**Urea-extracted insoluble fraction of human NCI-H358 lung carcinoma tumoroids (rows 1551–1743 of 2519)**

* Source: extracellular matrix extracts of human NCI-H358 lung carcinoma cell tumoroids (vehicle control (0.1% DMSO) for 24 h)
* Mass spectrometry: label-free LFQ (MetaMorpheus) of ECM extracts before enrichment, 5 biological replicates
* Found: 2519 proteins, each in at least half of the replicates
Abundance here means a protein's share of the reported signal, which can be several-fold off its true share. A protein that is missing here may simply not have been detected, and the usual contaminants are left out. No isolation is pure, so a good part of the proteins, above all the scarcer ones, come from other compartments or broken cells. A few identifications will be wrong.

Symbol	Protein id	Share (ppm)	Seen in	Usual location
GPS1	Q13098	79	5/5	cytoplasm and nucleus
PSMD8	P48556	79	5/5	
TAP1	Q03518	79	5/5	endoplasmic reticulum
CDC42BPG	Q6DT37	79	5/5	cytoplasm
SF3B6	Q9Y3B4	79	5/5	nucleus
PSME2	Q9UL46	79	5/5	
SORL1	Q92673	79	5/5	Golgi and endosome membrane
P4HA1	P13674	79	5/5	endoplasmic reticulum
ZNF185	O15231	79	5/5	cytoplasm and cytoskeleton
PEX14	O75381	79	5/5	peroxisome
SLC25A15	Q9Y619	78	5/5	mitochondrion
USP39	Q53GS9	78	5/5	nucleus
TXNRD1	Q16881	78	5/5	cytoplasm and nucleus
MCUR1	Q96AQ8	78	5/5	mitochondrion
LYAR	Q9NX58	77	5/5	nucleus and nucleolus
IPO7	O95373	77	5/5	cytoplasm and nucleus
MRPS14	O60783	77	5/5	mitochondrion
COL1A2	P08123	77	5/5	secreted and extracellular space
RPSA	P08865	77	5/5	cell membrane and cytoplasm
PSME3	P61289	77	5/5	nucleus and cytoplasm
CDK2	P24941	77	5/5	cytoplasm and cytoskeleton
RBM15	Q96T37	77	5/5	nucleus and nucleoplasm
ADAM10	O14672	76	5/5	cell membrane and Golgi
PPP1R18	Q6NYC8	76	3/5	cytoplasm and cytoskeleton
PUM3	Q15397	76	5/5	nucleus and nucleolus
NUP155	O75694	76	5/5	nucleus and nuclear pore complex
SQSTM1	Q13501	76	5/5	cytoplasmic vesicle and autophagosome
LAMP2	P13473	76	5/5	lysosome and endosome membrane
NUP88	Q99567	76	5/5	nucleus and nuclear pore complex
DDOST	P39656	76	5/5	endoplasmic reticulum
POLDIP3	Q9BY77	76	5/5	nucleus and cytoplasm
TUBB1	Q9H4B7	76	5/5	cytoplasm and cytoskeleton
ATXN2L	Q8WWM7	75	5/5	membrane and cytoplasm
MRPL28	Q13084	75	5/5	mitochondrion
HADH	Q16836	75	5/5	mitochondrion
FSIP2	Q5CZC0	75	5/5	
CCDC90B	Q9GZT6	75	5/5	mitochondrion
MYG1	Q9HB07	75	5/5	nucleus and nucleoplasm
EDC4	Q6P2E9	75	5/5	cytoplasm and p-body
TUBGCP3	Q96CW5	75	5/5	cytoplasm and cytoskeleton
NGDN	Q8NEJ9	75	5/5	nucleus and nucleolus
HGS	O14964	75	5/5	cytoplasm and early endosome membrane
TMBIM6	P55061	75	5/5	endoplasmic reticulum
MYO18A	Q92614	75	5/5	Golgi and cytoplasm
NUP98	P52948	75	5/5	nucleus and nuclear pore complex
PLCH1	Q4KWH8	75	5/5	cytoplasm and membrane
MYO1D	O94832	75	5/5	cytoplasm and perikaryon
AP3M1	Q9Y2T2	74	5/5	Golgi and cytoplasmic vesicle membrane
SURF1	Q15526	74	5/5	mitochondrion
TMEM63A	O94886	74	5/5	lysosome and early endosome membrane
CWC22	Q9HCG8	74	5/5	nucleus
TP53BP1	Q12888	74	4/5	nucleus and chromosome
UBE2M	P61081	73	5/5	
RAI14	Q9P0K7	73	5/5	cytoplasm and cytoskeleton
ARPC3	O15145	73	5/5	cytoplasm and cytoskeleton
AKR1B1	P15121	73	5/5	cytoplasm
EIF3H	O15372	73	5/5	cytoplasm
ARHGDIB	P52566	73	4/5	cytoplasm and cytosol
ERLIN1	O75477	73	5/5	endoplasmic reticulum
VPS45	Q9NRW7	73	5/5	Golgi and endosome membrane
SMG7	Q92540	73	5/5	cytoplasm and nucleus
SUGT1	Q9Y2Z0	73	5/5	cytoplasm and nucleus
DNTTIP2	Q5QJE6	72	5/5	nucleus and nucleolus
AATF	Q9NY61	72	5/5	nucleus and nucleolus
UBE2D3	P61077	72	5/5	cell membrane and endosome membrane
ATXN10	Q9UBB4	72	5/5	cytoplasm and perinuclear region
CAPRIN1	Q14444	72	5/5	cytoplasm and cytoplasmic ribonucleoprotein granule
PSMC3	P17980	72	5/5	cytoplasm and nucleus
ALDH7A1	P49419	72	5/5	cytoplasm and cytosol
MPHOSPH10	O00566	72	5/5	nucleus and nucleolus
GRWD1	Q9BQ67	72	5/5	nucleus and nucleolus
TIMM13	Q9Y5L4	72	5/5	mitochondrion
OXSR1	O95747	71	5/5	cytoplasm
CYB5A	P00167	71	5/5	endoplasmic reticulum and microsome membrane
GALNT7	Q86SF2	71	5/5	Golgi
RAB6D	Q53S08	71	5/5	
EXOC3L4	Q17RC7	71	5/5	
OAS3	Q9Y6K5	71	5/5	cytoplasm and nucleus
DSTN	P60981	71	5/5	
EBNA1BP2	Q99848	71	5/5	nucleus and nucleolus
TMOD3	Q9NYL9	71	5/5	cytoplasm and cytoskeleton
NRP2	O60462	71	5/5	membrane and secreted
MANBA	O00462	71	5/5	lysosome
MMGT1	Q8N4V1	71	5/5	endoplasmic reticulum and Golgi
S100A14	Q9HCY8	70	5/5	cytoplasm
TIMM21	Q9BVV7	70	5/5	mitochondrion
LPCAT4	Q643R3	70	5/5	endoplasmic reticulum
SCEL	O95171	70	5/5	cytoplasm and membrane
RNPEP	Q9H4A4	70	5/5	secreted
STING1	Q86WV6	70	5/5	endoplasmic reticulum and cytoplasm
RAF1	P04049	70	5/5	cytoplasm and cell membrane
EMC8	O43402	70	5/5	endoplasmic reticulum
SEPTIN7	Q16181	70	5/5	cytoplasm and chromosome
PEAK1	Q9H792	70	3/5	cytoplasm and cytoskeleton
GALNT2	Q10471	69	5/5	Golgi and secreted
ADAM15	Q13444	69	5/5	endomembrane system and cell junction
SERPINB6	P35237	69	5/5	cytoplasm
MBOAT2	Q6ZWT7	69	5/5	endoplasmic reticulum
CEP170B	Q9Y4F5	69	5/5	cytoplasm and cytoskeleton
FABP5	Q01469	69	5/5	cytoplasm and nucleus
LIMA1	Q9UHB6	69	5/5	cytoplasm and cell junction
IKBIP	Q70UQ0	69	5/5	endoplasmic reticulum
RAC2	P15153	69	5/5	cytoplasm
UCHL5	Q9Y5K5	69	5/5	cytoplasm and nucleus
RAB5A	P20339	69	5/5	cell membrane and early endosome membrane
ATP5F1D	P30049	68	5/5	mitochondrion
RBMXL1	Q96E39	68	5/5	nucleus
COMTD1	Q86VU5	68	5/5	membrane
PMVK	Q15126	68	5/5	cytoplasm and cytosol
ITPA	Q9BY32	68	5/5	cytoplasm
ACBD3	Q9H3P7	68	5/5	Golgi and mitochondrion
POLR2H	P52434	68	5/5	nucleus and nucleolus
ATP1B3	P54709	68	5/5	apical cell membrane and basolateral cell membrane
TMEM70	Q9BUB7	68	5/5	mitochondrion
RBM10	P98175	68	5/5	nucleus
NCBP2	P52298	68	5/5	nucleus and cytoplasm
NXF2	Q9GZY0	68	5/5	nucleus and nucleoplasm
NOL6	Q9H6R4	68	5/5	nucleus and nucleolus
DENR	O43583	67	5/5	cytoplasm
PGM2	Q96G03	67	5/5	cytoplasm and cytosol
CNBP	P62633	67	5/5	nucleus and cytoplasm
RTF1	Q92541	67	5/5	nucleus and nucleoplasm
DYNC2H1	Q8NCM8	67	5/5	cytoplasm and cytoskeleton
UBE2O	Q9C0C9	67	5/5	cytoplasm and nucleus
RRP12	Q5JTH9	67	5/5	nucleus and nucleolus
GOSR1	O95249	67	5/5	Golgi
HSDL2	Q6YN16	67	5/5	peroxisome and mitochondrion
MISP	Q8IVT2	67	5/5	cell junction and focal adhesion
POLR2C	P19387	67	5/5	nucleus
ECPAS	Q5VYK3	67	5/5	endoplasmic reticulum and endosome
DDRGK1	Q96HY6	66	5/5	endoplasmic reticulum
BCS1L	Q9Y276	66	5/5	mitochondrion
RO60	P10155	66	5/5	cytoplasm
CAB39	Q9Y376	66	5/5	cytoplasm
GNL2	Q13823	66	5/5	nucleus and nucleolus
MYO1B	O43795	66	5/5	
TEX10	Q9NXF1	66	5/5	nucleus and nucleoplasm
TIMM17B	O60830	66	5/5	mitochondrion
AP1S1	P61966	66	5/5	Golgi and cytoplasmic vesicle membrane
SLC67A1	Q96BI1	65	5/5	apical cell membrane
CPSF3	Q9UKF6	65	5/5	nucleus
HIGD2A	Q9BW72	65	5/5	mitochondrion
RBM28	Q9NW13	65	5/5	nucleus and nucleolus
GADD45GIP1	Q8TAE8	65	5/5	mitochondrion and nucleus
UMPS	P11172	65	5/5	
IST1	P53990	65	5/5	cytoplasmic vesicle and cytoplasm
AP3S1	Q92572	65	5/5	Golgi and cytoplasmic vesicle membrane
SNX12	Q9UMY4	65	5/5	membrane
MAN1B1	Q9UKM7	65	4/5	endoplasmic reticulum
CCT3	P49368	64	5/5	cytoplasm
PPAT	Q06203	64	5/5	
IGBP1	P78318	64	5/5	cytoplasm
NOC2L	Q9Y3T9	64	4/5	nucleus and nucleoplasm
PDCD10	Q9BUL8	64	5/5	cytoplasm and Golgi
CCDC6	Q16204	64	5/5	cytoplasm and cytoskeleton
RPS15	P62841	64	5/5	cytoplasm
ABHD11	Q8NFV4	64	5/5	mitochondrion
GLS2	Q9UI32	64	5/5	mitochondrion
YLPM1	P49750	64	5/5	nucleus
PDLIM1	O00151	63	5/5	cytoplasm and cytoskeleton
STX4	Q12846	63	5/5	cell membrane and cell projection
HSP90AB1	P08238	63	5/5	cytoplasm and melanosome
HSPA13	P48723	63	5/5	microsome and endoplasmic reticulum
MTHFD2	P13995	63	5/5	mitochondrion
EIF3M	Q7L2H7	63	5/5	cytoplasm
NANS	Q9NR45	63	5/5	
PDK3	Q15120	63	5/5	mitochondrion
MRPL47	Q9HD33	63	5/5	mitochondrion
ME2	P23368	63	5/5	mitochondrion
TMEM30A	Q9NV96	63	5/5	membrane and cell membrane
EXOSC4	Q9NPD3	63	5/5	cytoplasm and nucleus
PSMA7	O14818	62	5/5	cytoplasm and nucleus
SRPRA	P08240	62	5/5	endoplasmic reticulum
ACP1	P24666	62	5/5	cytoplasm
TWF1	Q12792	62	5/5	cytoplasm and cytoskeleton
EXOSC6	Q5RKV6	62	4/5	cytoplasm and nucleus
SMARCC2	Q8TAQ2	62	5/5	nucleus
SRM	P19623	62	5/5	
SPOUT1	Q5T280	62	5/5	cytoplasm and cytoskeleton
U2AF2	P26368	62	5/5	nucleus
PGM2L1	Q6PCE3	62	5/5	cytoplasm and cytosol
ELOB	Q15370	62	5/5	nucleus
SLC25A44	Q96H78	62	5/5	mitochondrion
ZPR1	O75312	61	5/5	nucleus and nucleolus
CSTF2	P33240	61	5/5	nucleus
NXF1	Q9UBU9	61	5/5	nucleus and nucleoplasm
SLC25A46	Q96AG3	61	5/5	mitochondrion
DNAJA4	Q8WW22	61	4/5	membrane
SH3GLB1	Q9Y371	61	5/5	cytoplasm and Golgi
PGLS	O95336	61	5/5	cytoplasm
TRAP1	Q12931	61	5/5	mitochondrion
EIF2B3	Q9NR50	61	5/5	cytoplasm and cytosol
STUB1	Q9UNE7	60	5/5	cytoplasm and nucleus